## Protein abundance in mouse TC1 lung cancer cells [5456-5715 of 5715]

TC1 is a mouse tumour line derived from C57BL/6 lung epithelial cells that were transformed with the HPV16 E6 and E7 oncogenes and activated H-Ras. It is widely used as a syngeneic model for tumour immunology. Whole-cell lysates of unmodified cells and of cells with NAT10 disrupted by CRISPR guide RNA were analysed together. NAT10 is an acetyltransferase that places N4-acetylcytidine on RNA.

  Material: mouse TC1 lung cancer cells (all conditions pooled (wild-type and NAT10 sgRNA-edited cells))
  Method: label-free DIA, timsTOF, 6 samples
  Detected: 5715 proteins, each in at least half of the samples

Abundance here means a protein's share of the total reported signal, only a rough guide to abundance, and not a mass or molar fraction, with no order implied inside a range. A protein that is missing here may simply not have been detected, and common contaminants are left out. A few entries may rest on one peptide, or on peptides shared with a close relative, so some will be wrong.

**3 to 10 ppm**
2310022A10Rik (RIKEN cDNA 2310022A10 gene); 5031439G07Rik (RIKEN cDNA 5031439G07 gene); A630089N07Rik (RIKEN cDNA A630089N07 gene); Abcd1 (ATP-binding cassette sub-family D member 1); Adam15 (Disintegrin and metalloproteinase domain-containing protein 15); Adcy6 (Adenylate cyclase type 6); Adgrg6 (Adhesion G-protein coupled receptor G6); Agr2 (Anterior gradient protein 2 homolog); Ahcyl2 (Putative adenosylhomocysteinase 3); Alkbh8 (tRNA (carboxymethyluridine(34)-5-O)-methyltransferase ALKBH8); Ambra1 (Activating molecule in BECN1-regulated autophagy protein 1); Amd2/Amd1 (S-adenosylmethionine decarboxylase proenzyme 2); Anapc10 (Anaphase-promoting complex subunit 10); Ankrd44 (Serine/threonine-protein phosphatase 6 regulatory ankyrin repeat subunit B).
Antkmt (Adenine nucleotide translocase lysine N-methyltransferase); Ap3s2 (AP-3 complex subunit sigma-2); Ap4e1 (AP-4 complex subunit epsilon-1); Ap5s1 (Adaptor-related protein 5 complex, sigma 1 subunit); Apol9b (Apolipoprotein L 9b); Arhgap19 (Rho GTPase-activating protein 19); Arhgef11 (Rho guanine nucleotide exchange factor (GEF) 11); Armcx2 (Armadillo repeat-containing X-linked protein 2); Armcx4 (Armadillo repeat containing, X-linked 4); Arnt (Aryl hydrocarbon receptor nuclear translocator); Arrb1 (Arrestin, beta 1); Arrdc1 (Arrestin domain-containing protein 1); Aspa (Aspartoacylase); Atg101 (Autophagy-related protein 101).
B4galt3 (Beta-1,4-galactosyltransferase 3); Bap1 (Ubiquitin carboxyl-terminal hydrolase BAP1); Bmp1 (Bone morphogenetic protein 1); Brap (BRCA1-associated protein); Brms1l (Breast cancer metastasis-suppressor 1-like protein); Ca5b (Carbonic anhydrase 5B, mitochondrial); Caap1 (Caspase activity and apoptosis inhibitor 1); Casp9 (Caspase-9); Ccdc12 (Coiled-coil domain-containing protein 12); Cd14 (Monocyte differentiation antigen CD14); Cdca5 (Sororin); Cdkn1a (Cyclin-dependent kinase inhibitor 1); Cep112 (Centrosomal protein of 112 kDa); Chac2 (Putative glutathione-specific gamma-glutamylcyclotransferase 2).
Clba1 (Uncharacterized protein CLBA1); Clcn6 (H(+)/Cl(-) exchange transporter 6); Cox18 (Cytochrome c oxidase assembly protein COX18, mitochondrial); Cpeb4 (Cytoplasmic polyadenylation element-binding protein 4); Crybg3 (Beta-gamma crystallin domain containing 3); Ctbs (Di-N-acetylchitobiase); Ctdsp1 (Carboxy-terminal domain RNA polymerase II polypeptide A small phosphatase 1); Ctf1 (Cardiotrophin-1); Ctnna2 (Catenin alpha-2); Des (Desmin); Dnajb2 (DnaJ homolog subfamily B member 2); Dnase1l1 (Deoxyribonuclease-1-like 1); Dpcd (Protein DPCD); Dpp7 (Dipeptidyl peptidase 2).
Dpy30 (Protein dpy-30 homolog); Dtl (Denticleless protein homolog); Dtnbp1 (Dysbindin); Eaf1 (ELL-associated factor 1); Edem2 (ER degradation-enhancing alpha-mannosidase-like protein 2); Elf1 (ETS-related transcription factor Elf-1); Emilin1 (EMILIN-1); Endov (Endonuclease V); Evl (Ena/VASP-like protein); Exd2 (Exonuclease 3'-5' domain-containing protein 2); F8a1 (40-kDa huntingtin-associated protein); Fam110c (Protein FAM110C); Fancl (E3 ubiquitin-protein ligase FANCL); Fastkd1 (FAST kinase domain-containing protein 1, mitochondrial).
Fbxl6 (F-box/LRR-repeat protein 6); Fbxo11 (F-box only protein 11); Fem1c (Protein fem-1 homolog C); Foxp1 (Forkhead box protein P1); Fyn (Tyrosine-protein kinase Fyn); Fzd7 (Frizzled-7); Gabarapl1 (Gamma-aminobutyric acid receptor-associated protein-like 1); Gcc1 (GRIP and coiled-coil domain-containing protein 1); Glipr1 (Glioma pathogenesis-related protein 1); Gm50478 (Predicted gene, 50478); Gmeb1 (Glucocorticoid modulatory element-binding protein 1); Gng7 (Guanine nucleotide-binding protein G(I)/G(S)/G(O) subunit gamma-7); Gpat3 (Glycerol-3-phosphate acyltransferase 3); Gpc1 (Glypican-1).
Gpcpd1 (Glycerophosphocholine phosphodiesterase GPCPD1); Gpn1 (GPN-loop GTPase 1); Gpsm1 (G-protein-signaling modulator 1); Gramd4 (GRAM domain-containing protein 4); Grpel2 (GrpE protein homolog 2, mitochondrial); Gulp1 (PTB domain-containing engulfment adapter protein 1); H2-M3 (Histocompatibility 2, M region locus 3); Haus1 (HAUS augmin-like complex subunit 1); Helz (Probable helicase with zinc finger domain); Homer1 (Homer protein homolog 1); Hps5 (BLOC-2 complex member HPS5); Hspa2 (Heat shock-related 70 kDa protein 2); Hyal2 (Hyaluronidase-2); Igsf3 (Immunoglobulin superfamily member 3).
Il6st (Interleukin-6 receptor subunit beta); Ino80c (INO80 complex subunit C); Inpp5f (Phosphatidylinositide phosphatase SAC2); Itpr2 (Inositol 1,4,5-trisphosphate-gated calcium channel ITPR2); Kdm4c (Lysine-specific demethylase 4C); Kics2 (KICSTOR subunit 2); Kif3b (Kinesin-like protein KIF3B); Klhdc2 (Kelch domain-containing protein 2); Klhl25 (Kelch-like protein 25); Knstrn (Small kinetochore-associated protein); Lamtor5 (Ragulator complex protein LAMTOR5); Lin9 (Protein lin-9 homolog); Lmbrd2 (G-protein coupled receptor-associated protein LMBRD2); Lrch1 (Leucine-rich repeat and calponin homology domain-containing protein 1).
Lrrc20 (Leucine-rich repeat-containing protein 20); Lrrc58 (Leucine-rich repeat-containing protein 58); Lrrc8d (Volume-regulated anion channel subunit LRRC8D); Lrrc8e (Volume-regulated anion channel subunit LRRC8E); Lrrk1 (Leucine-rich repeat serine/threonine-protein kinase 1); Map3k7 (Mitogen-activated protein kinase kinase kinase 7); Med4 (Mediator of RNA polymerase II transcription subunit 4); Mff (Mitochondrial fission factor); Mknk1 (MAP kinase-interacting serine/threonine-protein kinase 1); Mtco1 (Cytochrome c oxidase subunit 1); Mterf3 (Transcription termination factor 3, mitochondrial); Mtmr3 (Phosphatidylinositol-3,5-bisphosphate 3-phosphatase MTMR3); Mto1 (5-taurinomethyluridine-[tRNA] synthase subunit MTO1, mitochondrial); Mttp (Microsomal triglyceride transfer protein large subunit).
Nckipsd (NCK-interacting protein with SH3 domain); Nid2 (Nidogen-2); Osbpl6 (Oxysterol-binding protein-related protein 6); P3h3 (Prolyl 3-hydroxylase 3); Pacs2 (Phosphofurin acidic cluster sorting protein 2); Pclo (Protein piccolo); Pde4dip (Myomegalin); Pdlim2 (PDZ and LIM domain protein 2); Pdlim4 (PDZ and LIM domain protein 4); Pex10 (Peroxisome biogenesis factor 10); Phf8 (Histone lysine demethylase PHF8); Phlda3 (Pleckstrin homology-like domain family A member 3); Phyhd1 (Phytanoyl-CoA dioxygenase domain-containing protein 1); Polg2 (DNA polymerase subunit gamma-2).
Ppp3r1 (Calcineurin subunit B type 1); Ppp6r2 (Serine/threonine-protein phosphatase 6 regulatory subunit 2); Procr (Endothelial protein C receptor); Prpf18 (Pre-mRNA-splicing factor 18); Psme3ip1 (PSME3-interacting protein); Ptprg (Receptor-type tyrosine-protein phosphatase gamma); Pyroxd1 (Pyridine nucleotide-disulfide oxidoreductase domain-containing protein 1); Rad54b (DNA repair and recombination protein RAD54B); Ramp3 (Receptor activity-modifying protein 3); Rapgef1 (Rap guanine nucleotide exchange factor (GEF) 1); Rbl1 (Retinoblastoma-like protein 1); Rbm15b (Putative RNA-binding protein 15B); Rchy1 (RING finger and CHY zinc finger domain-containing protein 1); Riok3 (Serine/threonine-protein kinase RIO3).
Rmi1 (RecQ-mediated genome instability protein 1); Rpp25 (Ribonuclease P protein subunit p25); Rtn4ip1 (NAD(P)H oxidoreductase RTN4IP1, mitochondrial); Samd4a (Protein Smaug homolog 1); Sbf2 (Myotubularin-related protein 13); Scai (Protein SCAI); Sephs2 (Selenide, water dikinase 2); Shprh (E3 ubiquitin-protein ligase SHPRH); Simc1 (SUMO-interacting motif-containing protein 1); Sin3b (Paired amphipathic helix protein Sin3b); Ska2 (SKA complex subunit 2); Ska3 (SKA complex subunit 3); Slc25a36 (Solute carrier family 25 member 36); Slc25a51 (Mitochondrial nicotinamide adenine dinucleotide transporter SLC25A51).
Slc35e1 (Solute carrier family 35 member E1); Slc35f6 (Solute carrier family 35 member F6); Slit2 (Slit homolog 2 protein); Snx11 (Sorting nexin-11); Sp2 (Transcription factor Sp2); Srpk2 (SRSF protein kinase 2); St6galnac4 (Alpha-N-acetyl-neuraminyl-2,3-beta-galactosyl-1,3-N-acetyl-galactosaminide alpha-2,6-sialyltransferase); Stk11ip (Serine/threonine-protein kinase 11-interacting protein); Stx17 (Syntaxin-17); Stxbp2 (Syntaxin-binding protein 2); Syk (Tyrosine-protein kinase SYK); Tada2b (Transcriptional adaptor 2B); Taf1 (Transcription initiation factor TFIID subunit 1); Tbx5 (T-box transcription factor TBX5).
Tdg (G/T mismatch-specific thymine DNA glycosylase); Tent2 (Poly(A) RNA polymerase GLD2); Tfb2m (Dimethyladenosine transferase 2, mitochondrial); Tinf2 (TERF1-interacting nuclear factor 2); Tmem138 (Transmembrane protein 138); Tmem68 (DGAT1/2-independent enzyme synthesizing storage lipids); Tns2 (Tensin-2); Trex1 (Three-prime repair exonuclease 1); Trim35 (E3 ubiquitin-protein ligase TRIM35); Trpc4ap (Short transient receptor potential channel 4-associated protein); Tsen15 (tRNA-splicing endonuclease subunit Sen15); Tsr3 (18S rRNA aminocarboxypropyltransferase); Ttc7a (Tetratricopeptide repeat protein 7A); Tulp4 (Tubby-related protein 4).
Ubl7 (Ubiquitin-like protein 7); Ubp1 (Upstream-binding protein 1); Usp1 (Ubiquitin carboxyl-terminal hydrolase 1); Vcam1 (Vascular cell adhesion protein 1); Vmn2r28 (Vomeronasal 2, receptor 28); Wac (WW domain-containing adapter protein with coiled-coil); Wdcp (WD repeat and coiled-coil-containing protein); Wdr19 (WD repeat-containing protein 19); Wdr35 (WD repeat-containing protein 35); Wdr81 (WD repeat-containing protein 81); Wwc1 (Protein KIBRA); Zbtb20 (Zinc finger and BTB domain-containing protein 20); Zeb2 (Zinc finger E-box-binding homeobox 2); Zfand2b (AN1-type zinc finger protein 2B).
Zfp808 (Zinc finger protein 808); Zfp869 (Zinc finger protein 869); Zfp968 (Zinc finger protein 966); Zftraf1 (Zinc finger TRAF-type-containing protein 1); Zscan26 (Zinc finger and SCAN domain-containing protein 26).

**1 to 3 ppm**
Akr1b10 (Aldo-keto reductase family 1, member B10 (aldose reductase)); Apaf1 (Apoptotic protease-activating factor 1); Armc5 (Armadillo repeat-containing protein 5); Borcs5 (BLOC-1-related complex subunit 5); Cachd1 (VWFA and cache domain-containing protein 1); Ccdc91 (Coiled-coil domain-containing protein 91); Cenpx (Centromere protein X); Cir1 (Corepressor interacting with RBPJ 1); Col3a1 (Collagen alpha-1(III) chain); Csgalnact2 (Chondroitin sulfate N-acetylgalactosaminyltransferase 2); Dcaf11 (DDB1- and CUL4-associated factor 11); Dhrs11 (Dehydrogenase/reductase SDR family member 11); Dusp16 (protein-serine/threonine phosphatase); Elovl4 (Very long chain fatty acid elongase 4); Evi5 (Ecotropic viral integration site 5 protein); Fbxo5 (F-box only protein 5); Gas2l3 (GAS2-like protein 3); Gtpbp8 (GTP-binding protein 8); Hdac5 (Histone deacetylase 5); Klhl20 (Kelch-like protein 20); Mef2d (Myocyte-specific enhancer factor 2D); Ndufa3 (NADH dehydrogenase [ubiquinone] 1 alpha subcomplex subunit 3); Nfkbil1 (NF-kappa-B inhibitor-like protein 1); Pdss1 (All trans-polyprenyl-diphosphate synthase PDSS1); Pkp4 (Plakophilin-4); Ptprj (Receptor-type tyrosine-protein phosphatase eta).
Rapgef2 (Rap guanine nucleotide exchange factor 2); Rgl1 (Ral guanine nucleotide dissociation stimulator-like 1); Rgs19 (Regulator of G-protein signaling 19); Samd1 (Sterile alpha motif domain-containing protein 1); Sesn1 (Sestrin 1); Smpd1 (Sphingomyelin phosphodiesterase); Sos2 (Son of sevenless homolog 2); Spp2 (Secreted phosphoprotein 24); Synj2 (Synaptojanin-2); Tada1 (Transcriptional adapter 1); Tbc1d10b (TBC1 domain family member 10B); Tfcp2 (Alpha-globin transcription factor CP2); Thtpa (Thiamine-triphosphatase); Tspan15 (Tetraspanin-15); Vcpkmt (Protein N-lysine methyltransferase METTL21D); Whr1 (Winged helix repair factor 1); Wrap53 (Telomerase Cajal body protein 1); Zc2hc1a (Zinc finger C2HC domain-containing protein 1A); Znf146 (Zinc finger protein OZF).